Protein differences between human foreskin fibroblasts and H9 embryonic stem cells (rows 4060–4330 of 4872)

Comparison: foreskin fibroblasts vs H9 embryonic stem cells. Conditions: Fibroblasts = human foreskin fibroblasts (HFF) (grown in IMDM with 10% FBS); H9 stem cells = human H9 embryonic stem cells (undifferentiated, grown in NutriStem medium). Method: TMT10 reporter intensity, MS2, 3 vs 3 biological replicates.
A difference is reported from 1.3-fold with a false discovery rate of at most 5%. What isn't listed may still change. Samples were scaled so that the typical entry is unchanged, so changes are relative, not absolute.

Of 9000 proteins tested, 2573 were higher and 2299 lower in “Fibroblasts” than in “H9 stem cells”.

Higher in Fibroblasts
PNPLA8: 1.5×, 3/3 agree, q=0.0002; SNAPIN: 1.5×, 3/3 agree, q=6e-07; SNX12: 1.5×, 3/3 agree, q=2e-06; ZFYVE19: 1.5×, 3/3 agree, q=0.0001; DNAJC3: 1.5×, 3/3 agree, q=5e-07; FANCG: 1.5×, 3/3 agree, q=2e-05; CNTROB: 1.5×, 3/3 agree, q=0.002; PPCS: 1.5×, 3/3 agree, q=7e-07; PIP4K2B: 1.5×, 3/3 agree, q=0.003; ENOSF1: 1.5×, 3/3 agree, q=4e-05; RENBP: 1.5×, 3/3 agree, q=0.0006; SLC12A9: 1.5×, 3/3 agree, q=2e-05; OS9: 1.5×, 3/3 agree, q=1e-06; CTSH: 1.5×, 3/3 agree, q=0.003; OTUD7B: 1.5×, 3/3 agree, q=6e-07; PDPK1/PDPK2P: 1.5×, 3/3 agree, q=7e-07; NRSN2: 1.5×, 3/3 agree, q=0.0007; GATD1: 1.5×, 3/3 agree, q=2e-06; PPP3R1: 1.5×, 3/3 agree, q=8e-07; VPS53: 1.5×, 3/3 agree, q=3e-06; GHDC: 1.5×, 3/3 agree, q=3e-06.
AP2B1: 1.4×, 3/3 agree, q=7e-07; HERPUD1: 1.4×, 3/3 agree, q=0.0002; LXN: 1.4×, 3/3 agree, q=2e-06; HSPA1B/HSPA1A: 1.4×, 3/3 agree, q=7e-07; STK38: 1.4×, 3/3 agree, q=8e-07; TTPAL: 1.4×, 3/3 agree, q=7e-06; WASF2: 1.4×, 3/3 agree, q=1e-06; BHMT: 1.4×, 3/3 agree, q=0.0001; XYLB: 1.4×, 3/3 agree, q=0.0001; BLOC1S1: 1.4×, 3/3 agree, q=0.0008; CRAT: 1.4×, 3/3 agree, q=7e-07; AGAP3: 1.4×, 3/3 agree, q=5e-06; ARSB: 1.4×, 3/3 agree, q=2e-06; PPP4R1: 1.4×, 3/3 agree, q=7e-07; FN3KRP: 1.4×, 3/3 agree, q=8e-07; NDUFS7: 1.4×, 3/3 agree, q=0.0006; PLBD2: 1.4×, 3/3 agree, q=6e-07; TLN2: 1.4×, 3/3 agree, q=6e-07; RING1: 1.4×, 3/3 agree, q=2e-06; ZBTB8A: 1.4×, 3/3 agree, q=0.0001; ATXN2: 1.4×, 3/3 agree, q=4e-06.
RASAL2: 1.4×, 3/3 agree, q=5e-07; EXOC3: 1.4×, 3/3 agree, q=2e-06; TRMT61A: 1.4×, 3/3 agree, q=2e-06; LARP4B: 1.4×, 3/3 agree, q=1e-06; BCAS3: 1.4×, 3/3 agree, q=9e-07; PIGB: 1.4×, 3/3 agree, q=0.0001; ARCN1: 1.4×, 3/3 agree, q=8e-07; ERCC4: 1.4×, 3/3 agree, q=1e-06; FLNB: 1.4×, 3/3 agree, q=8e-07; MEF2D: 1.4×, 3/3 agree, q=0.0001; NDST1: 1.4×, 3/3 agree, q=1e-05; MANF: 1.4×, 3/3 agree, q=5e-06; STOX2: 1.4×, 3/3 agree, q=0.002; DGAT1: 1.4×, 3/3 agree, q=0.0002; DAPL1: 1.4×, 3/3 agree, q=0.0005; TMEM98: 1.4×, 3/3 agree, q=3e-05; TRAF7: 1.4×, 3/3 agree, q=2e-05; CHMP4A: 1.4×, 3/3 agree, q=8e-07; NXN: 1.4×, 3/3 agree, q=8e-07; SLC2A10: 1.4×, 3/3 agree, q=0.0006; CHKB: 1.4×, 3/3 agree, q=2e-06.
RAD54B: 1.4×, 3/3 agree, q=2e-06; AKTIP: 1.4×, 3/3 agree, q=0.002; ADAM15: 1.4×, 3/3 agree, q=0.004; LATS2: 1.4×, 3/3 agree, q=0.01; CRK: 1.4×, 3/3 agree, q=8e-07; ACAA1: 1.4×, 3/3 agree, q=7e-07; P4HTM: 1.4×, 3/3 agree, q=6e-05; IL1RAP: 1.4×, 3/3 agree, q=0.0004; VPS39: 1.4×, 3/3 agree, q=8e-07; ATP6V1D: 1.4×, 3/3 agree, q=8e-07; ZNRD2: 1.4×, 3/3 agree, q=3e-05; SKIC2: 1.4×, 3/3 agree, q=8e-07; DOK1: 1.4×, 3/3 agree, q=0.0001; ACOT9: 1.4×, 3/3 agree, q=9e-07; SLC26A2: 1.4×, 3/3 agree, q=0.0001; DUSP7: 1.4×, 3/3 agree, q=0.003; ARL13B: 1.4×, 3/3 agree, q=0.0002; ATP6V1G1: 1.4×, 3/3 agree, q=4e-06; NADSYN1: 1.4×, 3/3 agree, q=0.0002; SLC33A1: 1.4×, 3/3 agree, q=1e-06; CEP128: 1.4×, 3/3 agree, q=0.003.
AP1G1: 1.4×, 3/3 agree, q=9e-07; TCF25: 1.4×, 3/3 agree, q=9e-07; LFNG: 1.4×, 3/3 agree, q=0.0002; DNAAF9: 1.4×, 3/3 agree, q=0.0002; UGGT1: 1.4×, 3/3 agree, q=9e-07; STT3A: 1.4×, 3/3 agree, q=9e-07; CHMP5: 1.4×, 3/3 agree, q=4e-06; NDEL1: 1.4×, 3/3 agree, q=4e-05; SDCCAG8: 1.4×, 3/3 agree, q=0.0001; PPP1R21: 1.4×, 3/3 agree, q=8e-07; ARFGAP1: 1.4×, 3/3 agree, q=9e-07; CELSR3: 1.4×, 3/3 agree, q=0.003; ATP6AP1: 1.4×, 3/3 agree, q=9e-07; RAB24: 1.4×, 3/3 agree, q=3e-05; IQGAP3: 1.4×, 3/3 agree, q=8e-07; CDK5: 1.4×, 3/3 agree, q=5e-06; ATP6V1A: 1.4×, 3/3 agree, q=1e-06; RMDN2: 1.4×, 3/3 agree, q=0.006; CHD3: 1.4×, 3/3 agree, q=5e-06; TSG101: 1.4×, 3/3 agree, q=1e-06; HECTD3: 1.4×, 3/3 agree, q=2e-06.
ICAM1: 1.4×, 3/3 agree, q=3e-05; TWF2: 1.4×, 3/3 agree, q=1e-06; WASHC2C: 1.4×, 3/3 agree, q=0.0001; PCYOX1: 1.4×, 3/3 agree, q=8e-07; NEBL: 1.4×, 3/3 agree, q=4e-05; CHD9: 1.4×, 3/3 agree, q=2e-05; GOLGA2: 1.4×, 3/3 agree, q=1e-06; SEC61B: 1.4×, 3/3 agree, q=4e-06; CLEC16A: 1.4×, 3/3 agree, q=1e-06; PTK7: 1.4×, 3/3 agree, q=1e-06; AMOTL1: 1.4×, 3/3 agree, q=3e-05; RANBP6: 1.4×, 3/3 agree, q=5e-05; ABRAXAS2: 1.4×, 3/3 agree, q=9e-07; ITPA: 1.4×, 3/3 agree, q=1e-06; MBTPS1: 1.4×, 3/3 agree, q=0.003; NUDT16: 1.4×, 3/3 agree, q=3e-06; CXorf38: 1.4×, 3/3 agree, q=1e-05; RABIF: 1.4×, 3/3 agree, q=3e-05; TMEM9B: 1.4×, 3/3 agree, q=0.004; RASSF2: 1.4×, 3/3 agree, q=4e-05; KLHL22: 1.4×, 3/3 agree, q=0.0004.
URM1: 1.4×, 3/3 agree, q=0.003; SDK2: 1.4×, 3/3 agree, q=1e-06; FOXP1: 1.4×, 3/3 agree, q=0.0003; DCTN5: 1.4×, 3/3 agree, q=2e-06; GSDMD: 1.4×, 3/3 agree, q=2e-05; NR2C2: 1.4×, 3/3 agree, q=4e-05; ESS2: 1.4×, 3/3 agree, q=0.0001; GPR180: 1.4×, 3/3 agree, q=0.003; EPS15: 1.4×, 3/3 agree, q=1e-06.

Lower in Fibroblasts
ZNF358: 1.3×, 3/3 agree, q=0.005; ECI1: 1.3×, 3/3 agree, q=2e-06; UTP11: 1.3×, 3/3 agree, q=3e-06; CNTN1: 1.3×, 3/3 agree, q=0.0002; RPF2: 1.3×, 3/3 agree, q=3e-06; ACADM: 1.3×, 3/3 agree, q=3e-06; RANBP3: 1.3×, 3/3 agree, q=3e-06; BUD13: 1.3×, 3/3 agree, q=8e-06; PRPF6: 1.3×, 3/3 agree, q=3e-06; SNRPD2: 1.3×, 3/3 agree, q=3e-06; SH3PXD2B: 1.3×, 3/3 agree, q=3e-06; RIMS4: 1.3×, 3/3 agree, q=0.001; TOMM22: 1.3×, 3/3 agree, q=3e-06; RCHY1: 1.3×, 3/3 agree, q=0.0003; ATIC: 1.3×, 3/3 agree, q=3e-06; EXOSC10: 1.3×, 3/3 agree, q=4e-06; SCAP: 1.3×, 3/3 agree, q=4e-05; DTNA: 1.3×, 3/3 agree, q=9e-06; RPL7L1: 1.3×, 3/3 agree, q=1e-05; TEK: 1.3×, 3/3 agree, q=0.004; HMGN1: 1.3×, 3/3 agree, q=0.002; PRPF8: 1.3×, 3/3 agree, q=3e-06.
NCAPH: 1.3×, 3/3 agree, q=2e-05; AATF: 1.3×, 3/3 agree, q=4e-06; TPRKB: 1.3×, 3/3 agree, q=9e-05; HAUS8: 1.3×, 3/3 agree, q=2e-05; NOL7: 1.3×, 3/3 agree, q=0.0002; ATP11C: 1.3×, 3/3 agree, q=3e-06; TSEN2: 1.3×, 3/3 agree, q=0.0004; CENPF: 1.3×, 3/3 agree, q=3e-06; DDX28: 1.3×, 3/3 agree, q=0.0005; DDX25: 1.3×, 3/3 agree, q=9e-05; EXOSC7: 1.3×, 3/3 agree, q=1e-05; MARS1: 1.3×, 3/3 agree, q=4e-06; ARHGEF4: 1.3×, 3/3 agree, q=0.003; MEAF6: 1.3×, 3/3 agree, q=3e-05; GATB: 1.3×, 3/3 agree, q=5e-06; RPL35: 1.3×, 3/3 agree, q=0.001; SF3B2: 1.3×, 3/3 agree, q=6e-06; EIF1AD: 1.3×, 3/3 agree, q=3e-06; GPS2: 1.3×, 3/3 agree, q=0.0007; RCOR1: 1.3×, 3/3 agree, q=4e-06; CUL1: 1.3×, 3/3 agree, q=4e-06; SRPK1: 1.3×, 3/3 agree, q=1e-05.
CNOT3: 1.3×, 3/3 agree, q=9e-06; GPATCH2: 1.3×, 3/3 agree, q=9e-05; SCAF4: 1.3×, 3/3 agree, q=5e-06; SRSF1: 1.3×, 3/3 agree, q=4e-06; CHMP1B: 1.3×, 3/3 agree, q=4e-06; MTO1: 1.3×, 3/3 agree, q=0.0003; DDX42: 1.3×, 3/3 agree, q=3e-06; FTSJ3: 1.3×, 3/3 agree, q=2e-06; TYW1/TYW1B: 1.3×, 3/3 agree, q=0.0001; UCKL1: 1.3×, 3/3 agree, q=4e-06; GRSF1: 1.3×, 3/3 agree, q=4e-06; CLASRP: 1.3×, 3/3 agree, q=9e-05; PEBP1: 1.3×, 3/3 agree, q=4e-06; DPH5: 1.3×, 3/3 agree, q=4e-06; ZCCHC8: 1.3×, 3/3 agree, q=4e-06; KMT2B: 1.3×, 3/3 agree, q=9e-05; CLUH: 1.3×, 3/3 agree, q=3e-06; COP1: 1.3×, 3/3 agree, q=8e-05; TKFC: 1.3×, 3/3 agree, q=7e-06; MAP2K7: 1.3×, 3/3 agree, q=3e-05; RBBP6: 1.3×, 3/3 agree, q=4e-06; PUDP: 1.3×, 3/3 agree, q=4e-06.
CEP76: 1.3×, 3/3 agree, q=2e-05; NUDT15: 1.3×, 3/3 agree, q=5e-06; KAT6B: 1.3×, 3/3 agree, q=0.0009; PABPC1: 1.3×, 3/3 agree, q=4e-06; COA6: 1.3×, 3/3 agree, q=0.0001; ARL2: 1.3×, 3/3 agree, q=3e-06; ADGRG6: 1.3×, 3/3 agree, q=0.002; RCC1: 1.3×, 3/3 agree, q=4e-06; CDC40: 1.3×, 3/3 agree, q=3e-05; AFG1L: 1.3×, 3/3 agree, q=0.0001; ZNF121: 1.3×, 3/3 agree, q=0.0007; NIPBL: 1.3×, 3/3 agree, q=4e-06; SEC61A2: 1.3×, 3/3 agree, q=0.0001; POLR2B: 1.3×, 3/3 agree, q=4e-06; NXT2: 1.3×, 3/3 agree, q=0.0009; HAUS7: 1.3×, 3/3 agree, q=2e-05; DIDO1: 1.3×, 3/3 agree, q=4e-06; GUF1: 1.3×, 3/3 agree, q=4e-06; SAMHD1: 1.3×, 3/3 agree, q=3e-06; MTA1: 1.3×, 3/3 agree, q=3e-06; APEH: 1.3×, 3/3 agree, q=4e-06; BTF3: 1.3×, 3/3 agree, q=4e-06.
RPS29: 1.3×, 3/3 agree, q=4e-05; NAB1: 1.3×, 3/3 agree, q=0.0007; MRPL28: 1.3×, 3/3 agree, q=3e-05; ADO: 1.3×, 3/3 agree, q=5e-06; MED30: 1.3×, 3/3 agree, q=0.0004; RBM8A: 1.3×, 3/3 agree, q=3e-05; SPG7: 1.3×, 3/3 agree, q=4e-06; NR2F6: 1.3×, 3/3 agree, q=7e-05; IFT43: 1.3×, 3/3 agree, q=0.0009; NT5C3B: 1.3×, 3/3 agree, q=7e-06; HECA: 1.3×, 3/3 agree, q=0.0002; MPHOSPH10: 1.3×, 3/3 agree, q=5e-06; NR2C1: 1.3×, 3/3 agree, q=0.0001; OMA1: 1.3×, 3/3 agree, q=0.0002; INTS12: 1.3×, 3/3 agree, q=4e-06; SBNO1: 1.3×, 3/3 agree, q=4e-06; THOC7: 1.3×, 3/3 agree, q=4e-06; ATP5IF1: 1.3×, 3/3 agree, q=5e-06; RBM17: 1.3×, 3/3 agree, q=5e-06; DNALI1: 1.3×, 3/3 agree, q=0.0003; ELP3: 1.3×, 3/3 agree, q=7e-05; PHLPP1: 1.3×, 3/3 agree, q=7e-05.
PRR12: 1.3×, 3/3 agree, q=3e-05; USP43: 1.3×, 3/3 agree, q=0.03; ACTL6A: 1.3×, 3/3 agree, q=5e-06; CDK12: 1.3×, 3/3 agree, q=8e-06; ZSCAN25: 1.3×, 3/3 agree, q=0.0005; NOC4L: 1.3×, 3/3 agree, q=5e-06; MRPS18A: 1.3×, 3/3 agree, q=0.0003; AKAP8: 1.3×, 3/3 agree, q=5e-06; ALYREF: 1.3×, 3/3 agree, q=5e-06; OGT: 1.3×, 3/3 agree, q=5e-06; THOC3: 1.3×, 3/3 agree, q=4e-06; PPP1R9A: 1.3×, 3/3 agree, q=0.0002; DBF4: 1.3×, 3/3 agree, q=0.0001; DDX56: 1.3×, 3/3 agree, q=4e-06; ATP1A1: 1.3×, 3/3 agree, q=5e-06; HOMER2: 1.3×, 3/3 agree, q=9e-05; ZC3H4: 1.3×, 3/3 agree, q=5e-06; ELP5: 1.3×, 3/3 agree, q=0.002; GNG5: 1.3×, 3/3 agree, q=0.004; CDK11B: 1.3×, 3/3 agree, q=5e-06; PRRC2C: 1.3×, 3/3 agree, q=4e-05; SEC23B: 1.3×, 3/3 agree, q=4e-06.
NDUFA6: 1.3×, 3/3 agree, q=0.0001; ZMYM3: 1.3×, 3/3 agree, q=6e-06; CDC23: 1.3×, 3/3 agree, q=5e-06; ATRIP: 1.3×, 3/3 agree, q=0.0003.